**Drosophila melanogaster Ccs – Superoxide dismutase**

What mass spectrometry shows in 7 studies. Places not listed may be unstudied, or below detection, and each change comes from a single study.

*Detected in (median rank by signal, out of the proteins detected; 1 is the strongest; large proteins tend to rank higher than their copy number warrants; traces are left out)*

* S2R+ cells — no. 760 of 4200 (1 study)
* larva — no. 990 of 5100 (2 studies, 660 to 1300)
* prepupa — no. 1700 of 6900 (1 study)
* head — no. 2300 of 5300 (3 studies, 1300 to 2500)
* testis — no. 2500 of 5700 (1 study)